Metabolic enzymes in c-Myc-transformed versus immortalized human TIG-3 fibroblasts (panel part 2)

Human TIG-3 fibroblasts immortalized with hTERT and SV40 T antigens were transformed further by overexpressing c-Myc, a transcription factor that boosts biosynthetic metabolism. A second panel of metabolic enzymes was measured by targeted MRM with heavy-isotope recombinant protein standards.

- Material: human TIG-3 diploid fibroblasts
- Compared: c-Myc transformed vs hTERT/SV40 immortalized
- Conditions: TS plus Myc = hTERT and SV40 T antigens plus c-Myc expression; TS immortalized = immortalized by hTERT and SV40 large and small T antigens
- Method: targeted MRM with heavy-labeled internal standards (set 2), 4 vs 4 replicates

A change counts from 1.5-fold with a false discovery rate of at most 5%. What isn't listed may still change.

Of 27 proteins tested, 2 were higher and 3 lower in “TS plus Myc” than in “TS immortalized”.

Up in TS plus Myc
PYGL: 2x, 4/4 agree; ETNK1: 1.8x, 4/4 agree.

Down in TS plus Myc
PIP4K2B: 3.2x, 4/4 agree; PCK2: 2x, 4/4 agree; CDS2: 1.6x, 4/4 agree.

Glycogen phosphorylase PYGL rises 2-fold and ethanolamine kinase ETNK1 1.8-fold. PIP4K2B falls 3.2-fold, and mitochondrial PEPCK (PCK2) and the CDP-diacylglycerol synthase CDS2 also decrease. The transformed cells are a single engineered line.